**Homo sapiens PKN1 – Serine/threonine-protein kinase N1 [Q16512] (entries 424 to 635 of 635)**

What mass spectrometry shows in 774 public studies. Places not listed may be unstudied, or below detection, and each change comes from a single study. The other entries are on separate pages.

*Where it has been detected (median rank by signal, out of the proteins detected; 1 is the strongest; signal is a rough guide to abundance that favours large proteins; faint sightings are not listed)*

- A431 cells [#4100 of 8000 (2 studies, 4000 to 4200)]
- SU.86.86 cells [#4100 of 7900 (1 study)]
- HMC3 cells [#4100 of 8100 (2 studies, 3300 to 4900)]
- neural progenitor cells [#3900 of 7300 (3 studies, 3400 to 4200)]
- SK-MEL-147 cells [#4100 of 8000 (1 study)]
- LS180 cells [#4800 of 11000 (1 study)]
- Huh7 cells [#4000 of 7600 (5 studies, 2900 to 5200)]
- Hep3B2.1-7 cells [#3800 of 6600 (1 study)]
- colorectal cancer organoids [#3700 of 6400 (1 study)]
- ovarian clear cell carcinoma cells [#3700 of 6100 (1 study)]
- IGROV1 cells [#3400 of 5200 (1 study)]
- Huh7 cells (Homo sapiens with Severe acute respiratory syndrome coronavirus 2) [#4100 of 7600 (1 study)]
- fibroblasts [#4100 of 7500 (2 studies, 3400 to 4800)]
- breast [#3800 of 6600 (2 studies, 3400 to 4300)]
- right atrium [#3400 of 5200 (2 studies, 3300 to 3600)]
- tumor pericytes [#3600 of 5600 (1 study)]
- A375R cells [#3600 of 5600 (1 study)]
- ES-2 cells [#3300 of 4800 (1 study)]
- left atrium [#3500 of 5300 (1 study)]
- Caco-2 cells (Homo sapiens with Severe acute respiratory syndrome coronavirus 2) [#3800 of 6100 (2 studies, 3000 to 4600)]
- HFF-1 cells (Homo sapiens with Human betaherpesvirus 5) [#3400 of 5100 (1 study)]
- Calu-3 cells (Homo sapiens with Severe acute respiratory syndrome coronavirus 2) [#4200 of 7400 (3 studies, 2900 to 4400)]
- cultured breast cell line [#4100 of 6900 (1 study)]
- Merkel cell carcinoma xenograft tumor (Homo sapiens with Mus musculus) [#5100 of 11000 (1 study)]
- brain organoids (Homo sapiens with Oropouche virus) [#3500 of 5200 (1 study)]
- myocardium [#3800 of 6000 (1 study)]
- sperm [#4100 of 6800 (2 studies, 3200 to 5000)]
- SNU-423 cells [#4000 of 6600 (1 study)]
- cerebral cortex [#3700 of 5500 (1 study)]
- AC16 cells [#4000 of 6500 (2 studies, 3800 to 4200)]
- cervical squamous cell carcinoma cells [#4000 of 6300 (1 study)]
- NCI-H1568 cells [#4300 of 7200 (1 study)]
- neurons [#3800 of 5800 (1 study)]
- kidney tubulointerstitium [#4200 of 6800 (1 study)]
- IMR-90 cells [#4400 of 7500 (1 study)]
- double-positive cells [#3900 of 5800 (1 study)]
- HCT-15 cells [#3800 of 5400 (1 study)]
- Calu-3 cells [#4400 of 7400 (2 studies, 4000 to 4800)]
- KM12SM cells [#4200 of 6700 (1 study)]
- 2-cell embryo [#4100 of 6100 (1 study)]
- hippocampal graft (Homo sapiens with Mus musculus) [#4600 of 7600 (1 study)]
- iPSC-derived midbrain progenitor cells [#4500 of 6700 (1 study)]
- SK-MEL-2 cells [#5000 of 8000 (1 study)]
- iPSC-derived cardiac cells [#4700 of 6800 (1 study)]
- head and neck squamous cell carcinoma tumor [#5500 of 9200 (1 study)]
- NCI-H1975 cells [#5300 of 7900 (1 study)]

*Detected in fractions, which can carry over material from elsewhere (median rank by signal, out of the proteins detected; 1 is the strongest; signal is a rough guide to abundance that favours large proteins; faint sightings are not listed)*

- PLB-985 cells, extracellular vesicles (Homo sapiens with Aspergillus fumigatus) [#320 of 1500 (1 study)]
- Jurkat cells, extracellular vesicles [#570 of 4100 (2 studies, 240 to 910)]
- K562 cells, NP-40-soluble fraction [#700 of 5400 (1 study)]
- PLB-985 cells, extracellular vesicles [#390 of 1500 (1 study)]
- plasma cells, cell surface [#760 of 3500 (1 study)]
- HEK293F cells, cytoplasm [#980 of 5700 (1 study)]

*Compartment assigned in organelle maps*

- cytosol [SGBS preadipocytes, THP-1 cells, iNeurons, A549 cells]

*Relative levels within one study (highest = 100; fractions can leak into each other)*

- haematopoietic and lymphoid cancer cell lines 100, pleura cancer cell lines 93, kidney cancer cell lines 66, autonomic ganglia cancer cell lines 58, down to upper aerodigestive tract cancer cell lines 20
- MCF7 cells 100, LCC2 cells 84, HCC1937 cells 73, SK-BR-3 cells 66, down to HCC1569 cells 36
- MDA-MB-157 cells 100, HCC1419 cells 91, MCF7 cells 85, SUM149PT cells 72, down to HCC1143 cells 55
- MDA-MB-231 cells 100, HCC2157 cells 75, MDA-MB-453 cells 70, HCC1937 cells 67, down to BT-549 cells 51
- Kupffer cells 100, liver sinusoidal endothelial cells 70, hepatic stellate cells 48
- induced pluripotent stem cells 100, RKO cells 42, HT-29 cells 27
- Caki-2 cells 100, ECRF24 cells 90, ACHN cells 35, Caki-1 cells 28, down to A-498 cells 18
- UT-7 cells 100, KG-1a cells 86, HEL92.1.7 cells 82, SKM-1 cells 71, down to SIG-M5 cells 23
- A375 cells 100, SK-MEL-1 cells 99, G-361 cells 96, SH-4 cells 93, down to SK-MEL-3 cells 31
- COR-L24 cells 100, TT cells 67, SU.86.86 cells 48, KYSE-270 cells 46
- HUVEC 100, iPSC-derived endothelial cells 35, induced pluripotent stem cells 31
- Jurkat cells 100, HEK293T cells 35, SK-N-AS cells 35, CAL-33 cells 7
- HCT116 cells 100, RPE1 cells 86, HEK293T cells 80, U2OS cells 44
- HLF cells 100, Hep3B cells 96, SNU-182 cells 92, PH5CH hepatocytes 83, down to Huh7 cells 18
- Jurkat cells 100, K562 cells 73, MCF7 cells 65, A431 cells 52, down to BLM cells 19
- SW1990 cells 100, Panc 10.05 cells 67, MIA PaCa-2 cells 33, HPAC cells 19, down to AsPC-1 cells 7
- HLF cells 100, Hep3B cells 97, SNU-182 cells 92, PH5CH cells 83, down to Huh7 cells 18
- OVSAHO cells 100, JHOC-5 cells 45, CaOV3 cells 43, SK-OV-3 cells 36, down to NIH:OVCAR-3 cells 22
- MOLM-16 cells 100, NOMO-1 cells 40, K562 cells 35
- fractions of HEK293T cells: whole 100, microsomes 75, REEP5-positive ER membrane vesicles 53
- fractions of MDA-MB-231 cells: motile vesicles 100, blebbisomes 77, small extracellular vesicles 62, large extracellular vesicles 37

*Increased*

- surgically resected breast tissue from patients with triple-negative breast cancer; triple-negative breast tumor vs matched adjacent non-tumor tissue: 1.7-fold (n=9)
- human Calu-3 cells; SARS-CoV-2 infection (24 h) vs mock: 1.4-fold (n=3)
- cultured human cells (FamC set); Torin vs DMSO: 1.4-fold (n=4)
- laser-microdissected epithelial cells from human fallopian tube lesions and high-grade serous carcinoma; invasive carcinoma vs FOXJ1-negative epithelium: 1.6-fold (n=6)
- human K029A melanoma cells; chronic BRAF-inhibitor resistant vs parental, both DMSO-treated: 1.6-fold (n=3)
- human LNCaP prostate cancer cells vs human RWPE-1 benign prostate epithelial cells; LNCaP prostate cancer cells vs benign RWPE-1 cells, both in MEM: 2.1-fold (n=3)
- human LUHMES cells differentiated towards neurons in culture; day 15 of differentiation vs day 0, wild type: 1.9-fold (n=3)
- human MDA-MB-231 breast cancer cells vs human MCF-10A breast epithelial cells; MDA-MB-231 triple-negative breast cancer cells vs non-tumorigenic MCF-10A cells: 2.9-fold (n=9)
- human OE33 oesophageal adenocarcinoma cells; radioresistant OE33R vs parental radiosensitive OE33P: 1.9-fold (n=4)
- human PC3 prostate cancer cells vs human RWPE-1 benign prostate epithelial cells; PC3 prostate cancer cells vs benign RWPE-1 cells, both in MEM: 2.5-fold (n=3)
- human induced pluripotent stem cell-derived retinal pigment epithelium monolayers; 48 h after enzymatic dissociation vs undissociated monolayer: 1.4-fold (n=3)
- human SKOV3-IP1 ovarian cancer cells; 500 nM decitabine vs untreated: 2-fold (n=3)
- trophoblast organoids derived from human trophoblast stem cells; BAP1 overexpression vs control: 1.6-fold (n=3)
- extracellular vesicles from human U266 multiple myeloma cells vs extracellular vesicles from human MM.1s multiple myeloma cells; U266 EVs vs MM.1s EVs: 33-fold (n=3)

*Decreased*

- human 22Rv1 prostate cancer cells; PeS-9 (4 µM, 48 h) vs DMSO vehicle: 1.6-fold (n=3)
- human A375 melanoma cells; CR-1-31-B (10 nM, 36 h) vs DMSO: 1.8-fold (n=4)
- sorted CD14++CD16- classical blood monocytes of adults; ARDS vs healthy control: 2.5-fold (n=4)
- brain organoids derived from human induced pluripotent stem cells; prototypic OROV BeAn infection vs mock: 1.6-fold (n=3)
- brain organoids derived from human induced pluripotent stem cells; novel reassortant OROV infection vs mock: 1.8-fold (n=3)
- differentiated epithelial cells of human colon organoids grown in vitro vs stem cells of human colon organoids grown in vitro; differentiated cells vs stem cells: 1.7-fold (n=3)
- cultured human cells; FBL knockdown vs scrambled control, 48 h: 1.4-fold (n=3)
- cultured human cells; FBL knockdown vs scrambled control, 96 h: 1.5-fold (n=3)
- human neocortex-derived neuroepithelial stem cell cultures; 120 days of differentiation vs undifferentiated stem cells: 1.7-fold (n=2)
- adipocytes differentiated in culture from stromal vascular fraction cells of human subcutaneous adipose tissue; rosiglitazone vs solvent control: 2.2-fold (n=7)
- embryoid bodies differentiated from human hi12 iPSCs vs human hi12 induced pluripotent stem cells; embryoid bodies vs iPSCs: 1.4-fold (n=3)
- human HEK293 cells; MRPS27 knockout vs wild type: 1.5-fold (n=4)
- human HMC3 microglial cells; narciclasine (24 h) vs DMSO: 1.9-fold (n=3)
- human HMC3 microglial cells; Torin2 (24 h) vs DMSO: 1.9-fold (n=3)
- proliferative early-passage human IMR90 lung fibroblasts; DMAG-17 (3 days) vs untreated: 2.3-fold (n=3)
- H9 human embryonic stem cells differentiating into induced neurons by NGN2 induction; day 1 vs day 0 of neuronal differentiation: 1.4-fold (n=2)
- H9 human embryonic stem cells differentiating into induced neurons by NGN2 induction; day 2 vs day 0 of neuronal differentiation: 1.4-fold (n=2)
- human iPSC-derived NGN2-induced glial-free excitatory neurons (igNeurons) differentiated from iPSCs; day 40 neurons vs undifferentiated iPSCs: 2-fold (n=3)
- human iPSC-derived cardiomyocytes; day 60 vs day 5 of maturation, wild type: quantified only in WT day 5 (n=3)
- human induced pluripotent stem cells differentiated into keratinocytes in culture; day 17 of differentiation vs day 0: 1.7-fold (n=5)
- human induced pluripotent stem cells differentiated into keratinocytes in culture; passage 0 vs day 17 of differentiation: 2.4-fold (n=5)
- human NGN3-inducible iPSC-derived neurons (NGN3m line) differentiated in culture; day 1 vs day 0 of doxycycline-induced NGN3 differentiation: 2.2-fold (n=3)
- human NGN3-inducible iPSC-derived neurons (NGN3m line) differentiated in culture; day 3 vs day 0 of doxycycline-induced NGN3 differentiation: 2.3-fold (n=3)
- human NGN3-inducible iPSC-derived neurons (NGN3m line) differentiated in culture; day 5 vs day 0 of doxycycline-induced NGN3 differentiation: 1.9-fold (n=3)
- human Ff-I01 iPSCs differentiated into hepatocyte-like cells in 2D culture; day 4 of differentiation vs day 0 iPSCs: 1.4-fold (n=2)
- human Ff-I01 iPSCs differentiated into hepatocyte-like cells in 2D culture; day 7 of differentiation vs day 0 iPSCs: 1.5-fold (n=3)
- human Ff-I01 iPSCs differentiated into hepatocyte-like cells in 2D culture; day 9 of differentiation vs day 0 iPSCs: 1.5-fold (n=3)
- human Ff-I01 iPSCs differentiated into hepatocyte-like cells in 2D culture; day 11 of differentiation vs day 0 iPSCs: 1.7-fold (n=3); this study has 3 more such comparisons
- human jejunal enteroids derived from adult stem cells; basal-out suspension culture vs Matrigel culture, both in differentiation medium for 6 days: 2.2-fold (n=4)
- human K562 chronic myeloid leukemia cells and their imatinib-resistant derivative ImR; imatinib-resistant ImR vs parental K562, both drug-free: 1.5-fold (n=4)
- fresh-frozen tumour tissue from patients with liver or bile duct cancers; hepatocellular carcinoma vs intrahepatic cholangiocarcinoma on normal liver: 5.6-fold (n=6)
- formalin-fixed paraffin-embedded liver tissue from patients with hepatocellular carcinoma; lymphocyte-rich hepatocellular carcinoma vs adjacent normal tissue: 1.7-fold (n=13)
- human LNCaP cells; compound T (48 h) vs DMSO: 1.8-fold (n=3)
- monocyte-derived myeloid cells from healthy human blood donors vs monocytes from healthy human blood donors; M1 macrophages vs monocytes: 2.2-fold (n=3)
- monocyte-derived myeloid cells from healthy human blood donors vs monocytes from healthy human blood donors; M2 macrophages vs monocytes: 2.1-fold (n=3)
- human OMM2.5 uveal melanoma cells expressing Cas9 with a doxycycline-inducible CDS2 sgRNA; doxycycline-induced CDS2 knockout vs DMSO vehicle: 1.3-fold (n=3)
- human high-grade serous ovarian cancer cells; BCL2 inhibitor (72 h) vs DMSO: 1.6-fold (n=3)
- pancreatic cells differentiated in vitro from human embryonic stem cell line HUES8; day 59 duct-like organoids vs day 13 pancreatic progenitors: 1.6-fold (n=3)
- human PaTu-8902 pancreatic cancer cells; 500 nM brequinar (7 days) vs DMSO: 1.8-fold (n=3)
- human PaTu-8902 pancreatic cancer cells; 5 uM brequinar (7 days) vs DMSO: 2.2-fold (n=3)
- human PC3 cells; compound T (48 h) vs DMSO: 1.7-fold (n=3)
- human RWPE-1 benign prostate epithelial cells; KSFM vs MEM culture medium in RWPE-1 cells: 1.5-fold (n=3)
- in vitro differentiated human SGBS adipocytes; rosiglitazone vs DMSO (8 days): 1.5-fold (n=3)
- human SW1222 colorectal cancer cells; acidic pH 6.4 vs pH 7.4, both in hypoxia: 1.6-fold (n=3)
- human SW620 colorectal adenocarcinoma cells vs human SW480 colorectal adenocarcinoma cells; SW620 vs SW480 cells: 1.4-fold (n=3)
- in vitro stimulated primary human T cells; chronic vs acute stimulation at day 8: 1.5-fold (n=3)
- human VL-17A cells (HepG2 derivative overexpressing alcohol dehydrogenase and CYP2E1); 100 mM ethanol for 48 h vs untreated: 2-fold (n=5)
- human WaGa Merkel cell carcinoma cells; TA shRNA knockdown vs no knockdown, both with doxycycline for 9 days: 2.2-fold (n=3)

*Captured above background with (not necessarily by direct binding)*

- streptavidin pull-downs of biotinylated proteins from human cells expressing TurboID constructs; TurboID-KCNK3 pull-down vs YFP or empty-vector control: quantified only in TurboID-KCNK3 (n=4)
- streptavidin pull-downs of biotinylated proteins from human Flp-In T-REx 293 cells expressing FLAG-TurboID constructs; FLAG-TurboID-UPF1 vs FLAG-TurboID alone, in SMG7 knockout cells: quantified only in UPF1 SMG7 KO (n=3)
- streptavidin pull-downs of biotinylated proteins from human HAP1 cells; TurboID-PARP7 pull-down vs parental cells without TurboID: 25-fold (n=3)
- streptavidin pull-downs of biotinylated proteins from human HCT116 cells expressing endogenous miniTurbo fusions; TOM20-miniTurbo BioID vs CPT1A-miniTurbo BioID control: 2.5-fold (n=2)
- GFP-Trap pull-downs from human HEK-293 T-REx Flp-In cells; GFP-METTL9 pull-down vs GFP alone: 3.6-fold (n=3)
- streptavidin pull-downs of biotinylated proteins from human HEK293 Flp-In T-REx cells expressing FLAG-TurboID constructs; RNPS1 C-terminal deletion-TurboID vs NLS-TurboID control: quantified only in RNPS1 DelC (n=4)
- streptavidin pull-downs of biotinylated proteins from human HEK293 Flp-In T-REx cells expressing FLAG-TurboID constructs; RNPS1 RRM-TurboID vs NLS-TurboID control: quantified only in RNPS1 RRM (n=4)
- streptavidin pull-downs of biotinylated proteins from human HEK293 DPP9 knockout Flp-In T-REx cells; HA-miniTurboID-DPP9 S730A pull-down vs cells without bait, both with thapsigargin: 29-fold (n=2)
- Strep affinity pull-downs from human HEK293T cells; TwinStrep-AMPK alpha1 pull-down vs vector control pull-down: 5.3-fold (n=3)
- streptavidin pull-downs from human HEK293T cells; miniTurbo-CSNK1G1 (30 min biotin) vs miniTurbo-V5 alone (60 min biotin): quantified only in CK1γ1 bait (n=3)
- streptavidin pull-downs from human 293T cells expressing TurboID; TurboID-FOXN4 pull-down vs TurboID alone: 4.5-fold (n=3)
- streptavidin pull-downs of biotinylated proteins from human HEK-293T cells transduced with lentiviral constructs; TurboID::SQSTM1 pull-down vs TurboID alone: 8.3-fold (n=4)
- streptavidin pull-downs of biotinylated proteins from human MRC-5/hTERT lung fibroblasts expressing TurboID fusions; IFNAR2-TurboID vs Lyn11-GFP-TurboID, no IFN-α2: 2.4-fold (n=3)
- streptavidin pull-downs from patient-derived glioblastoma culture U3017MG; endocytosed biotinylated capture vs control capture, hypoxia: 11-fold (n=3)

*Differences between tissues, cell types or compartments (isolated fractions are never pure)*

- Homo sapiens; primary adipocytes vs stromal vascular fraction: 1.9-fold lower (n=7)
- Homo sapiens CD4+ T cells; nucleus vs cytosol, resting cells: 4.9-fold lower (n=3)
- Homo sapiens CD4+ T cells; membrane/organelle fraction vs cytosol, resting cells: 3.3-fold lower (n=3)
- Homo sapiens; immortalized HCMEC/D3 cells vs primary HBMVEC: 1.6-fold lower (n=3)
- Homo sapiens; HCT116 vs HCT15 cells, both with BSA vehicle: 1.8-fold higher (n=6)
- Homo sapiens HEK293F cells; nuclear fraction vs cytoplasmic fraction: 5.5-fold lower (n=4)
- human HEK293T cells expressing cleavable epitope-tagged REEP5; microsomes vs cell lysate: 1.4-fold lower (n=3)
- Homo sapiens; hepatic stellate cells vs hepatocytes: quantified only in Stellate cells (n=3)
- Homo sapiens; HT-29 cells vs iPSCs: 3.6-fold lower (n=3)
- Homo sapiens; HUVECs vs iPSCs: 3.1-fold higher (n=3)
- Homo sapiens; KURAMOCHI vs OVSAHO cells: 4.4-fold lower (n=6)
- Homo sapiens; KURAMOCHI vs CAOV3 cells: 1.9-fold lower (n=6)
- extracellular vesicles from human MDA-MB-231 breast cancer cells; MoVes vs small EVs: 1.6-fold higher (n=3)
- human neural stem cells; nucleus vs cytosol: 2.7-fold higher (n=4)
- Homo sapiens; RKO cells vs iPSCs: 2.4-fold lower (n=3)
- Homo sapiens trophectoderm stem cells; extracellular vesicles vs whole cell lysate: 2.1-fold higher (n=6)

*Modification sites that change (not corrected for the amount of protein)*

- S112 phosphorylation (Q16512): human BT-474 cells; 10% serum (10 min) vs untreated: 1.6-fold higher (n=4)
- S112 phosphorylation (Q16512): human DLD-1 cells; 10% serum (10 min) vs untreated: 3.2-fold higher (n=4)
- S112 phosphorylation (Q16512): human HaCaT cells; 10% serum (10 min) vs untreated: 110-fold higher (n=4)
- S356 phosphorylation (Q16512): human ML-1 cells; 10% serum (10 min) vs untreated: 8.2-fold lower (n=4)
- S372 phosphorylation (Q16512): human RPE-1 retinal pigment epithelial cells; DYRK1A(WT)-SFB overexpression vs parental: 1.5-fold lower (n=4)
- S374 phosphorylation (Q16512): human retinal pigment epithelial cells; USP7 inhibitor (2 h) vs untreated: 1.4-fold higher (n=3)
- S374 phosphorylation (Q16512): human retinal pigment epithelial cells; USP7 inhibitor (4 h) vs untreated: 1.4-fold higher (n=2)
- S376 phosphorylation (Q16512): human BL-2 Burkitt lymphoma cells; 30 min anti-IgM stimulation vs unstimulated, both with DMSO solvent: 1.9-fold higher (n=2)
- S380 phosphorylation (Q16512): human BL-2 Burkitt lymphoma cells; 30 min anti-IgM stimulation vs unstimulated, both with DMSO solvent: 1.6-fold higher (n=2)
- S380 phosphorylation (Q16512): washed blood platelets from healthy adult volunteers; CRP-XL (10 µg/ml, 5 min) vs resting: 2.3-fold higher (n=5)
- S533 and/or S537 phosphorylation (Q16512): human OVCAR5 ovarian cancer cells; cisplatin for 24 h vs untreated, V5-CT45 cells: 1.7-fold higher (n=4)
- S533 and/or S537 phosphorylation (Q16512): human RPE-1 retinal pigment epithelial cells; DYRK1A(WT)-SFB overexpression vs parental: 1.7-fold lower (n=4)
- S533 and/or S537 phosphorylation (Q16512): human RPE-1 retinal pigment epithelial cells; kinase-dead DYRK1A(K188R)-SFB vs wild-type DYRK1A-SFB overexpression: 1.8-fold higher (n=4)
- S537 phosphorylation (Q16512): human RPE1 epithelial cells; DYRK1B-SFB overexpression (doxycycline, 36 h) vs DYRK1B control line: 1.7-fold lower (n=2)
- S549 phosphorylation (Q16512): human BL-2 Burkitt lymphoma cells; 30 min anti-IgM stimulation vs unstimulated, both with DMSO solvent: 1.8-fold lower (n=2)
- S559 phosphorylation (Q16512): human 59M ovarian cancer cells; CT45 siRNA vs control siRNA, untreated: 1.7-fold higher (n=4)
- S559 phosphorylation (Q16512): human 59M ovarian cancer cells; CT45 siRNA vs control siRNA, carboplatin: quantified only in siCT45 carboplatin (n=4)
- S559 phosphorylation (Q16512): human OVCAR5 ovarian cancer cells; cisplatin for 24 h vs untreated, V5-CT45 cells: 1.9-fold higher (n=4)
- S561 phosphorylation (Q16512): human NCI-H358 lung cancer cells; MRTX1257 (24 h) vs DMSO: 1.3-fold lower (n=4)
- S561 phosphorylation (Q16512): human SW837 colorectal cancer cells; MRTX1257 (24 h) vs DMSO: 1.4-fold lower (n=4)
- S562 phosphorylation (Q16512): human MIA PaCa-2 pancreatic cancer cells; MRTX1257 (24 h) vs DMSO: 1.6-fold lower (n=4)
- S562 phosphorylation (Q16512): human retinal pigment epithelial cells; okadaic acid vs untreated: 1.4-fold lower (n=3)
- S562 phosphorylation (Q16512): human RPE1 epithelial cells; DYRK1B-SFB overexpression (doxycycline, 36 h) vs DYRK1B control line: 4.4-fold lower (n=2)
- S562 phosphorylation (Q16512): human RPE-1 retinal pigment epithelial cells; DYRK1A(WT)-SFB overexpression vs parental: 1.6-fold lower (n=4)
- S562 phosphorylation (Q16512): human RPE-1 retinal pigment epithelial cells; kinase-dead DYRK1A(K188R)-SFB vs wild-type DYRK1A-SFB overexpression: 1.6-fold higher (n=4)
- S562 phosphorylation (Q16512): human pluripotent stem cells differentiating into cerebral organoids; 4 days vs 0 min of differentiation: 1.7-fold lower (n=4)
- S562 phosphorylation (Q16512): human pluripotent stem cells differentiating into cerebral organoids; 8 days vs 0 min of differentiation: 1.6-fold lower (n=4)
- S562 phosphorylation (Q16512): human SW837 colorectal cancer cells; MRTX1257 (72 h) vs DMSO: 1.5-fold lower (n=4)
- S562 phosphorylation (Q16512): human U251 glioblastoma cells; 10 µM ALGERNON (72 h) vs untreated: 1.6-fold higher (n=4)
- S573 phosphorylation (Q16512): human DLD-1 cells; 10% serum (10 min) vs untreated: 1.8-fold higher (n=4)
- S573 phosphorylation (Q16512): human ML-1 cells; 10% serum (10 min) vs untreated: 32-fold lower (n=4)
- S608 phosphorylation (Q16512): human RPE1 epithelial cells; DYRK1B-SFB overexpression (doxycycline, 36 h) vs DYRK1B control line: 1.5-fold higher (n=2)
- S69 phosphorylation (Q16512): human DLD-1 cells; 10% serum (10 min) vs untreated: 2.3-fold lower (n=4)
- S69 phosphorylation (Q16512): mononuclear cells from acute myeloid leukemia patient blood, snap-frozen; overnight delay vs direct processing, both snap-frozen: 5.7-fold higher (n=2)
- S69 phosphorylation (Q16512): human PANC-1 pancreatic carcinoma cells; vvDD-IL2 vaccinia virus infection vs mock: 1.6-fold lower (n=4)
- S916 phosphorylation (Q16512): human 59M ovarian cancer cells; CT45 siRNA vs control siRNA, carboplatin: 3.7-fold higher (n=4)
- S916 phosphorylation (Q16512): washed blood platelets from healthy adult volunteers; CRP-XL (10 µg/ml, 5 min) vs resting: 1.5-fold lower (n=5)
- S916 phosphorylation (Q16512): human OVCAR5 ovarian cancer cells; cisplatin for 24 h vs untreated, V5 control cells: 1.5-fold lower (n=4)
- S916 phosphorylation (Q16512): differentiated human SGBS adipocytes at day 12; 2 µM rosiglitazone vs solvent control: 1.9-fold lower (n=4)
- T202 phosphorylation (Q16512): human RPE-1 retinal pigment epithelial cells; DYRK1A(WT)-SFB overexpression vs parental: 2.1-fold lower (n=4)
- T202 phosphorylation (Q16512): human RPE-1 retinal pigment epithelial cells; kinase-dead DYRK1A(K188R)-SFB vs wild-type DYRK1A-SFB overexpression: 1.8-fold higher (n=4)
- T774 phosphorylation (Q16512): human cardiac myocytes (HCM) in culture; 10% serum (10 min) vs untreated: 2.6-fold lower (n=4)
- T774 phosphorylation (Q16512): human DLD-1 cells; 10% serum (10 min) vs untreated: 300-fold lower (n=4)
- T774 phosphorylation (Q16512): human ML-1 cells; 10% serum (10 min) vs untreated: 1.8-fold lower (n=4)
- T774 phosphorylation (Q16512): human PANC-1 pancreatic carcinoma cells; vvDD-IL2 vaccinia virus infection vs mock: 1.8-fold lower (n=4)
- T774 phosphorylation (Q16512): differentiated human SGBS adipocytes at day 12; 2 µM rosiglitazone vs solvent control: 3.2-fold lower (n=4)